== Homo sapiens XRCC3, DNA repair protein XRCC3 ==

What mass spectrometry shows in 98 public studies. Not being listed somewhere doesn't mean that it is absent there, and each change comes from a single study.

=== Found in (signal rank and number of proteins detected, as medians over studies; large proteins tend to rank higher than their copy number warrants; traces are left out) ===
* iPSC-derived midbrain progenitor cells [#2300 of 6700 (1 study)]
* QBI-293 cells [#2800 of 7000 (1 study)]
* Flp-In 293 cells [#3100 of 7700 (1 study)]
* Flp-In T-REx 293 cells [#3200 of 8300 (1 study)]
* H1299 cells [#3200 of 7500 (2 studies, 2100 to 4200)]
* HEK293 Flp-In cells [#3500 of 8400 (1 study)]
* Kasumi-1 cells [#2600 of 4500 (1 study)]
* HL-60 cells [#3000 of 5600 (2 studies, 2100 to 3900)]
* A549 cells [#3800 of 7600 (4 studies, 2900 to 4800)]
* MelJuSo cells [#3600 of 6700 (1 study)]
* T-REx-293 cells [#4200 of 8900 (1 study)]
* 1321N1 cells [#4800 of 11000 (1 study)]
* HEK293T cells [#4200 of 7400 (11 studies, middle half 3700 to 4500)]
* HT-29 cells [#4300 of 7500 (1 study)]
* HAP1 cells [#4600 of 8600 (3 studies, 4500 to 6200)]
* HEK293 cells [#4400 of 7700 (12 studies, middle half 3300 to 4900)]
* PC-3 cells [#4800 of 9000 (1 study)]
* HMC3 cells [#4600 of 8200 (1 study)]
* SK-MEL-28 cells [#5300 of 11000 (1 study)]
* Jurkat cells [#4700 of 8400 (2 studies, 4000 to 5400)]
* SW480 cells [#4800 of 8500 (3 studies, 4600 to 4900)]
* induced pluripotent stem cells [#4700 of 7900 (2 studies, 4500 to 4900)]
* MIA PaCa-2 cells [#4900 of 8600 (1 study)]
* THP-1 cells [#4300 of 6400 (1 study)]
* trophectoderm-like cells [#5100 of 8600 (1 study)]
* MCF7 cells [#4900 of 8000 (5 studies, 3600 to 6200)]
* D283 Med cells [#5400 of 9600 (1 study)]
* LNCaP cells [#5200 of 8800 (1 study)]
* KM12 cells [#4500 of 6700 (1 study)]
* LS180 cells [#5800 of 11000 (1 study)]
* SU.86.86 cells [#4900 of 7900 (1 study)]
* SUM159PT cells [#4700 of 6800 (2 studies, 4500 to 4900)]
* lymphoma cell lines [#5500 of 9100 (1 study)]
* glioblastoma cells [#4900 of 7200 (1 study)]
* Huh7 cells [#6000 of 10000 (2 studies, 5600 to 6400)]
* COR-L24 cells [#5400 of 8500 (1 study)]
* HCT116 cells [#5700 of 8700 (4 studies, 4900 to 5700)]
* OCI-Ly1 cells [#5500 of 7900 (1 study)]
* MDA-MB-468 cells [#6500 of 11000 (1 study)]
* NCI-H660 cells [#6100 of 9500 (1 study)]
* A375 cells [#6000 of 9000 (1 study)]
* prostate cancer cells [#6300 of 9600 (1 study)]
* Merkel cell carcinoma xenograft tumor (Homo sapiens with Mus musculus) [#7000 of 11000 (1 study)]

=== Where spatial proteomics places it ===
* nucleus [U2OS cells, Flp-In 293 cells]
* cytosol, including cytoskeleton [HCC827 cells, NCI-H322 cells]

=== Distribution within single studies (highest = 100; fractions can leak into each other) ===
* LCC2 cells 100, MCF7 cells 95, HCC1954 cells 95, HCC1937 cells 71, down to SK-BR-3 cells 44
* CAL-51 cells 100, MCF7 cells 82, HCC38 cells 62, MDA-MB-157 cells 60, down to HCC1419 cells 34

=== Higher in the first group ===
* human Calu-3 lung adenocarcinoma cells | alpha variant SARS-CoV-2 (7 days) vs not infected | 1.5× (n=3)
* early-stage non-small cell lung cancer tumours | squamous cell carcinoma vs adenocarcinoma | 1.3× (n=32)
* early-stage non-small cell lung cancer tumours | large cell neuroendocrine carcinoma vs adenocarcinoma | 1.3× (n=10)

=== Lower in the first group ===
* human A375 melanoma cells | CR-1-31-B (10 nM, 36 h) vs DMSO | quantified only in A375 DMSO (n=4)
* human A431 epidermoid carcinoma cells | gefitinib (48 h) vs untreated, both with control siRNA | 1.5× (n=3)
* human A549 lung carcinoma cells | cisplatin vs dimethylformamide vehicle | 2.4× (n=5)
* human A549-ACE2 cells | SARS-CoV-2 infection (24 h) vs uninfected | 1.4× (n=2)
* human BT474 breast cancer cells | 20 µM E2 vs untreated | 1.7× (n=4)
* cultured human cells | covalent PIN1 inhibitor CL41 vs DMSO | 1.4× (n=2)
* human HEK293T cells | chronic heat stress 39 °C for 4 days vs 37 °C, wild type | 1.6× (n=3)
* human HEK293T cells | chronic heat stress 39 °C for 1 day vs 37 °C, Hsp90α knockout | 1.8× (n=3)
* human HEK293T cells | chronic heat stress 39 °C for 4 days vs 37 °C, Hsp90α knockout | 1.6× (n=3)
* human HEK293T cells | chronic heat stress 39 °C for 1 day vs 37 °C, Hsp90β knockout | 1.6× (n=3)
* human HT29 colorectal cancer cells | PHD2 and GSTP1 double knockout vs control | 2.3× (n=3)
* NP-40-insoluble fraction of human IMR90 lung fibroblasts | replicative senescent vs proliferative | 1.7× (n=4)
* NP-40-insoluble fraction of human IMR90 lung fibroblasts | replicative senescent vs proliferative, both ATP-supplemented | 2× (n=4)
* proliferative early-passage human IMR90 lung fibroblasts | Inflachromene (5 days) vs untreated | quantified only in untreated (n=3)
* proliferative early-passage human IMR90 lung fibroblasts | serum starvation (0.01% FBS, 1 day) vs complete medium | quantified only in untreated (n=3)
* human IMR90 lung fibroblasts | replicative senescence vs proliferative cells | quantified only in Proliferative (n=4)
* human IMR90 lung fibroblasts | replicative senescence vs proliferative | 1.6× (n=4)
* human IMR90 lung fibroblasts | replicative senescence vs proliferative, both treated with 8 uM Bortezomib for 4 h | 1.5× (n=4)
* human hiPSC-derived Ngn2-induced neurons vs human hiPSCs | Ngn2-induced neurons (18 days) vs hiPSCs | 3.7× (n=2)
* human induced pluripotent stem cells differentiated into keratinocytes in culture | day 17 of differentiation vs day 0 | 1.8× (n=5)
* human KOLF2.1J iPSCs differentiated into neurons in culture | day 7 of neuronal differentiation vs undifferentiated iPSCs | 3× (n=5)
* human KOLF2.1J iPSCs differentiated into neurons in culture | day 10 of neuronal differentiation vs undifferentiated iPSCs | 5× (n=5)
* human KOLF2.1J iPSCs differentiated into neurons in culture | day 14 of neuronal differentiation vs undifferentiated iPSCs | 7× (n=5)
* human KOLF2.1J iPSCs differentiated into neurons in culture | day 21 of neuronal differentiation vs undifferentiated iPSCs | quantified only in day 0 (n=5)
* human KOLF2.1J iPSCs differentiated into neurons in culture | day 28 of neuronal differentiation vs undifferentiated iPSCs | quantified only in day 0 (n=5)
* human Ff-I01 iPSCs differentiated into hepatocyte-like cells in 2D culture | day 11 of differentiation vs day 0 iPSCs | 2.5× (n=3)
* human Ff-I01 iPSCs differentiated into hepatocyte-like cells in 2D culture | day 13 of differentiation vs day 0 iPSCs | 3.2× (n=3)
* human Ff-I01 iPSCs differentiated into hepatocyte-like cells in 2D culture | day 21 of differentiation vs day 0 iPSCs | 2.8× (n=3)
* chronically BRAF-inhibitor adapted human K029A melanoma cells | pitavastatin (24 h) vs DMSO, in LacZ-expressing cells | 1.5× (n=3)
* human LNCaP cells grown in charcoal-stripped serum medium | 10 nM R1881 vs ethanol vehicle | quantified only in vehicle (n=3)
* human LNCaP cells | compound T (48 h) vs DMSO | 2.3× (n=3)
* human MCF7 breast cancer cells | tamoxifen-resistant (TAMR) vs parental, both serum-starved and unstimulated | 1.6× (n=3)
* human MDA-MB-231 triple-negative breast cancer cells | radioresistant vs parental (radiosensitive) | 2× (n=3)
* human NCI-H1944 lung adenocarcinoma cells | IFN-γ (48 h) vs no IFN-γ, both with PTP4A1 siRNA | 1.5× (n=3)
* human PANC-1 pancreatic cancer cells | RMC-7977 (24 h) vs DMSO | 1.6× (n=3)
* human PANC-1 pancreatic cancer cells | RMC-7977 (168 h) vs DMSO | 2.2× (n=3)
* human PaTu-8988T pancreatic cancer cells | 5 uM brequinar (24 h) vs DMSO | 1.5× (n=3)
* human PC3 cells | compound T (48 h) vs DMSO | 3.5× (n=3)
* human SH-SY5Y neuroblastoma cells | differentiation for 10 days vs undifferentiated, wild type | quantified only in WT undifferentiated (n=3)
* human SW1222 colorectal cancer cells | hypoxia vs normoxia, both at pH 6.4 | 1.9× (n=3)
* human SW1222 colorectal cancer cells | acidic pH 6.4 vs pH 7.4, both in hypoxia | 2.2× (n=3)
* human SW620 colorectal adenocarcinoma cells vs human SW480 colorectal adenocarcinoma cells | SW620 vs SW480 cells | 1.4× (n=3)

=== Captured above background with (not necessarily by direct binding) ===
* tagged-bait pull-downs from human Flp-In T-REx 293 cells | ADAR1 p150 EAA mutant bait vs GFP control bait, no interferon | 5.1× (n=3)
* anti-Strep pull-downs from human HEK293 Flp-In T-REx cells inducibly expressing SH-tagged bait | SH-SZT2 pull-down (starved) vs SH-GFP pull-down | quantified only in SZT2 starved (n=6)
* anti-FLAG pull-downs from human HEK293T cells | NUDT5-3xFlag pull-down vs untagged control pull-down | 3.4× (n=3, technical repeats)
* anti-FLAG pull-downs from human HEK293T cells | NUDT5 Y74F-3xFlag pull-down vs untagged control pull-down | 2.5× (n=3, technical repeats)

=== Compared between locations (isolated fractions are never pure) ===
* Homo sapiens HEK293F cells | nuclear fraction vs cytoplasmic fraction | 2.5× higher (n=4)